**Commd10, COMM domain-containing protein 10, Mus musculus**

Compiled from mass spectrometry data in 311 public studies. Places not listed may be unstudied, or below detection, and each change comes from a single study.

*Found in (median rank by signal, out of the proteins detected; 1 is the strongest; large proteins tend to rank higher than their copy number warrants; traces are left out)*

CGR8 cells; no. 1000 of 6000 (1 study)
hepatoma cells; no. 1500 of 8600 (1 study)
cortex; no. 1400 of 6700 (1 study)
peritoneal macrophages; no. 1500 of 6800 (1 study)
cultured microglia; no. 1600 of 7000 (1 study)
alveolar macrophages; no. 1200 of 4000 (1 study)
splenic red pulp macrophages; no. 1600 of 6400 (1 study)
microglia; no. 1600 of 6000 (9 studies, middle half 1300 to 2100)
Hoxb8-derived macrophages; no. 1400 of 5100 (2 studies, 1100 to 1800)
macrophages; no. 1800 of 5500 (2 studies, 1600 to 1900)
bone marrow-derived macrophages; no. 1900 of 6200 (7 studies, 1100 to 3700)
primary myoblasts; no. 1900 of 6000 (1 study)
midbrain; no. 1800 of 5100 (1 study)
preosteoclasts; no. 1900 of 5600 (1 study)
spinal cord neural stem cells; no. 2000 of 5400 (1 study)
striatum; no. 2200 of 5700 (5 studies, 1600 to 5200)
glomeruli; no. 2900 of 9700 (1 study)
B16 cells; no. 2200 of 5600 (1 study)
Neuro-2a cells; no. 2600 of 7200 (2 studies, 2400 to 2900)
primary hepatocytes; no. 2200 of 4900 (2 studies, 1900 to 2600)
primary neurons; no. 3000 of 9200 (1 study)
calvarial osteoblasts; no. 2200 of 4800 (1 study)
kidney glomerulus; no. 3000 of 8800 (1 study)
neuroblastoma tumor; no. 3000 of 8200 (2 studies, 2600 to 3300)
liver sinusoidal endothelial cells; no. 2700 of 6500 (1 study)
hippocampal neurons; no. 2800 of 7300 (2 studies, 2800 to 2900)
gonadal white adipocytes; no. 2900 of 7600 (1 study)
hypothalamus; no. 2600 of 6200 (6 studies, 1600 to 3600)
lung fibroblasts; no. 2900 of 7100 (1 study)
BV-2 cells; no. 2700 of 6100 (4 studies, 1100 to 3800)
MIN6 cells; no. 1900 of 3000 (1 study)
pluripotent stem cells; no. 2900 of 7000 (1 study)
epididymal white adipose tissue; no. 2600 of 5500 (4 studies, 2300 to 3800)
cortical neurons; no. 2800 of 6500 (4 studies, 1800 to 4000)
C2C12 cells; no. 3000 of 7200 (1 study)
LLC cells; no. 2700 of 5500 (1 study)
activated B cells; no. 3200 of 7800 (2 studies, 3200 to 3300)
immortalized macrophages; no. 2600 of 4900 (1 study)
fibroblasts; no. 3300 of 7900 (1 study)
muscle-tendon junction; no. 2200 of 3400 (1 study)
pancreatic epithelial cells; no. 2700 of 5400 (1 study)
kidney tubules; no. 2900 of 6100 (2 studies, 2200 to 3600)
hippocampus; no. 2900 of 6000 (17 studies, middle half 2500 to 3900)
spinal cord stem cell cultures; no. 3300 of 7700 (1 study)
Ba/F3 cells; no. 2900 of 5700 (1 study)
visceral adipose tissue; no. 3000 of 6300 (2 studies, 1400 to 4600)
reprogrammed hepatocytes; no. 2400 of 3800 (1 study)
MEF cells; no. 2700 of 5100 (1 study)
embryonic fibroblasts; no. 3100 of 6700 (15 studies, middle half 2400 to 3800)
kidney; no. 3100 of 6600 (13 studies, middle half 2200 to 3600)
nucleus accumbens; no. 2800 of 5400 (1 study)
pancreatic cancer organoids; no. 2800 of 5100 (1 study)
B cells; no. 3200 of 6800 (2 studies, 3000 to 3400)
muscle; no. 2300 of 3500 (1 study)
embryonic stem cells; no. 2800 of 5200 (19 studies, middle half 2300 to 3500)
RAW264.7 cells; no. 2800 of 5100 (2 studies, 2600 to 3000)
glomerulus; no. 3100 of 6300 (3 studies, 3000 to 4500)
brain endothelial cells; no. 3200 of 6400 (2 studies, 2500 to 3800)
subcutaneous adipose tissue; no. 3100 of 6200 (2 studies, 1500 to 4800)
ovary; no. 3300 of 6900 (2 studies, 2500 to 4100)
skin fibroblasts; no. 2900 of 5400 (1 study)
heart; no. 2800 of 4800 (5 studies, 1700 to 4300)
tendon; no. 2400 of 3600 (1 study)
T cells; no. 3300 of 6800 (2 studies, 2700 to 3900)
forearm bone; no. 3200 of 6400 (1 study)
peritoneal exudate cells; no. 2800 of 4700 (1 study)
MutuDC cells; no. 3300 of 6400 (1 study)
liver; no. 3100 of 5800 (36 studies, middle half 2600 to 3700)
NIH-3T3 cells; no. 3400 of 6800 (3 studies, 2500 to 4500)
B16-F10 cells; no. 3500 of 7400 (1 study)
adipose tissue; no. 3300 of 6500 (1 study)
right ventricle; no. 2900 of 4900 (1 study)
blastocyst; no. 2700 of 4400 (3 studies, 1800 to 3100)
bEnd.3 cells; no. 3000 of 5300 (2 studies, 2300 to 3700)
cortical cultures (Mus musculus with Human alphaherpesvirus 1); no. 2700 of 4100 (1 study)
mIMCD3 cells; no. 3100 of 5400 (1 study)
sciatic nerve; no. 3400 of 6700 (4 studies, 2100 to 4400)
mini-oocytes; no. 3200 of 6000 (1 study)
pancreatic islets; no. 3200 of 5900 (3 studies, 2700 to 3300)
neocortex; no. 3000 of 5100 (1 study)
blood progenitor cells; no. 3800 of 8300 (1 study)
subcutaneous white adipose tissue; no. 3300 of 6100 (3 studies, 2600 to 3400)
cerebellum; no. 3500 of 6600 (5 studies, 1700 to 4100)
hematopoietic progenitor cells; no. 3500 of 6600 (1 study)
prefrontal cortex; no. 3400 of 6200 (1 study)
femur; no. 3400 of 6200 (1 study)
CD4+ T cells; no. 3500 of 6600 (6 studies, 2800 to 5100)
left ventricle; no. 3100 of 5100 (2 studies, 2900 to 3300)
brain; no. 3500 of 6600 (19 studies, middle half 3200 to 4400)
IMG microglial cells; no. 3800 of 7700 (2 studies, 2900 to 4800)
thalamus; no. 4100 of 8800 (1 study)
AML cells; no. 3300 of 5600 (1 study)
lung tumor; no. 3300 of 5500 (1 study)
distal colon; no. 3400 of 6000 (1 study)
colon; no. 4200 of 8800 (3 studies, 2600 to 4200)
cerebral cortex; no. 3700 of 6800 (7 studies, 2100 to 4900)
CLU177 cells; no. 2900 of 4100 (1 study)
cultured hippocampal neurons; no. 3000 of 4400 (1 study)
N9 microglia; no. 3600 of 6300 (1 study)
gonadal adipose tissue; no. 3600 of 6400 (1 study)
dentate gyrus; no. 3100 of 4700 (1 study)
cortical cultures; no. 2900 of 4200 (1 study)
proximal colon; no. 3500 of 5900 (1 study)
embryo; no. 3500 of 5700 (1 study)
pericytes; no. 3200 of 5000 (1 study)
testis; no. 4200 of 8400 (3 studies, 2500 to 4600)
paw skin; no. 3800 of 6900 (2 studies, 3700 to 4000)
pelvis; no. 3600 of 6100 (1 study)
astrocytes; no. 3800 of 6800 (2 studies, 2500 to 5100)
peritoneal mast cells; no. 3200 of 4700 (1 study)
spleen; no. 4200 of 8100 (7 studies, 3300 to 5200)
lung adenocarcinoma cells; no. 3500 of 5500 (1 study)
CD8+ T cells; no. 3900 of 7100 (9 studies, middle half 3100 to 4400)
Hepa 1-6 cells; no. 4100 of 7800 (1 study)
lung; no. 3800 of 6600 (9 studies, middle half 3500 to 4400)
embryo head; no. 4000 of 7400 (1 study)
colon (Mus musculus with Citrobacter rodentium); no. 3200 of 4700 (1 study)
spleen B cells; no. 3600 of 5900 (2 studies, 3200 to 4000)
BMA3.1A7 cells; no. 3500 of 5500 (1 study)
lymph node T cells; no. 4000 of 7000 (1 study)
γδT17 cells; no. 3700 of 6100 (1 study)
intestine; no. 4300 of 7800 (2 studies, 3200 to 5300)
ML-1 cells; no. 4100 of 7100 (1 study)
mast cells; no. 3900 of 6600 (1 study)
cytotoxic T cells; no. 3900 of 6600 (5 studies, 3500 to 4400)
brown adipose tissue; no. 3800 of 6000 (4 studies, 3200 to 4900)
hepatocytes; no. 4000 of 6600 (3 studies, 2100 to 5100)
forebrain; no. 4300 of 7600 (1 study)
small intestine; no. 3600 of 5200 (1 study)
immortalized bone marrow-derived macrophages; no. 4000 of 6300 (1 study)
thymus; no. 4400 of 7900 (2 studies, 4400 to 4500)
spinal cord macrophages; no. 4600 of 8400 (1 study)
small cell lung cancer cells; no. 3800 of 5700 (1 study)
left atrium; no. 3800 of 5500 (1 study)
pancreas; no. 4400 of 7400 (2 studies, 4300 to 4500)
ileum; no. 4000 of 6100 (1 study)
large intestine; no. 4400 of 7300 (1 study)
stomach; no. 4600 of 7700 (2 studies, 4400 to 4900)
head; no. 4000 of 5800 (1 study)
spermatocytes; no. 4400 of 7000 (1 study)
dorsal root ganglion; no. 5000 of 8800 (2 studies, 4100 to 6000)
pancreatic cancer cells; no. 4500 of 7100 (1 study)
spermatogonia; no. 4700 of 7300 (1 study)
tenocytes; no. 4300 of 6200 (1 study)
cortical astrocytes; no. 4500 of 6500 (1 study)
mammary xenograft tumor (Homo sapiens with Mus musculus); no. 5200 of 8100 (1 study)
somites; no. 5200 of 7500 (1 study)

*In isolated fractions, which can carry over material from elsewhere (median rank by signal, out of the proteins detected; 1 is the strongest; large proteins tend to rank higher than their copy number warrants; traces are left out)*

kidney, nuclear extract; no. 1400 of 7200 (1 study)
bone marrow, membranes; no. 1900 of 8500 (1 study)
brain microvessels, microvascular fragments; no. 2500 of 9100 (1 study)

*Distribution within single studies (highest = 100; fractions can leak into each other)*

fractions of neural stem cells: cytosol 100, whole 82, nucleus 27
fractions of 4T1 cells: 2800 g pellet 100, large extracellular vesicles 78, blebbisomes 53, small extracellular vesicles 27, down to motile vesicles 12

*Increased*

blastocyst vs full-grown oocyte, in blastocysts from C57BL/6J female x PWK/PhJ male mice, cultured in vitro from 8-cell embryos vs full-grown oocytes of C57BL/6J female mice: quantified only in Blastocyst (n=2)
heterozygous Chchd10 mutant knock-in vs wild type, in heart tissue of mice: 1.5× (n=4)
24 h 2D culture of primary hepatocytes vs whole liver, in primary hepatocytes isolated from liver of adult male C57BL/6NTac mice and 2D-cultured vs liver of adult male C57BL/6NTac mice: 3.2× (n=8)

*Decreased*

anti-CD40 + IL-4 (40 h) vs naive, in B cells purified from lymph nodes of adult C57BL/6 mice: 1.5× (n=3)
CPT1 inhibitor vs none, both under mTOR inhibitor for 5 days, in single pre-implantation mouse embryos: 1.6× (n=4)
CD3/CD28 stimulation for 48 h vs not stimulated, Foxk1 knockout, in CD8+ T cells from wild-type mice: 1.8× (n=4)
wild-type C. rodentium-attached cells (6 dpi) vs uninfected, in EpCAM+ colonic epithelial cells sorted from distal colon of C57BL/6 mice: 1.8× (n=3)
CRM12 C. rodentium-attached cells (6 dpi) vs uninfected, in EpCAM+ colonic epithelial cells sorted from distal colon of C57BL/6 mice: 2.2× (n=3)
C. rodentium-attached vs non-attached cells, CRM12 infection at 6 dpi, in EpCAM+ colonic epithelial cells sorted from distal colon of C57BL/6 mice: 1.4× (n=3)
type 2 diabetes (DMSO vehicle) vs healthy control, in hippocampus of adult mice: 2.2× (n=4)
LPS (24 h) vs untreated, in MARCKS knockout cells, in immortalized mouse macrophages with CRISPR MARCKS knockout: 1.6× (n=3)
wild-type Citrobacter rodentium infection vs uninfected, in intestinal epithelial cells isolated from the colon of mice: 1.5× (n=2)
Slc6a6 (TauT) knockout vs wild type, in Lin-negative leukemia stem cells sorted from spleens of leukemic mice: 1.6× (n=5)
osmotic stress (sucrose 450 mosm/L, 24 h) vs control medium, both mock transfected, in mouse embryonic fibroblast (MEF) cells: 2.1× (n=5)
Tut4/7 knockout vs wild type, both DMSO-treated, in Meis1/Hoxa9-transformed mouse leukemic cells: 1.5× (n=4)
APP NL-G-F knock-in vs wild type, 12 months old, in CD11b-positive microglia isolated from cerebrum of mice: 1.7× (n=3)
early diplotene vs late pachytene spermatocytes, in sorted male germ cells from mouse testis: quantified only in Late pachytene (n=3)

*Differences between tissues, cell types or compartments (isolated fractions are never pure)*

MoVes vs large EVs, in extracellular vesicles from mouse 4T1 breast cancer cells: 7× lower (n=3)
dorsal spinal cord vs dorsal root ganglia, in Mus musculus: 1.9× higher (n=6)
kidney vs liver, ZT4, in Mus musculus nuclear extract: 2.3× higher (n=3)
lung vs liver, ZT7, in Mus musculus nuclear extract: 1.8× lower (n=3)
nucleus vs whole cell input, in mouse neural stem cells: 3.1× lower (n=4)
nucleus vs cytosol, in mouse neural stem cells: 3.8× lower (n=4)

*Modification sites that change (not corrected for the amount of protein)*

S12 phosphorylation (Q8JZY2): etoposide (0.5 µM, 4 h) vs untreated, in mouse embryonic stem cells grown in SILAC medium: 1.9× lower (n=2)
S155 phosphorylation (Q8JZY2): HBSS starvation (1 h) vs fed DMEM, in ULK1-re-expressing cells, in ULK1/ULK2 double knockout mouse embryonic fibroblasts: 1.6× higher (n=5)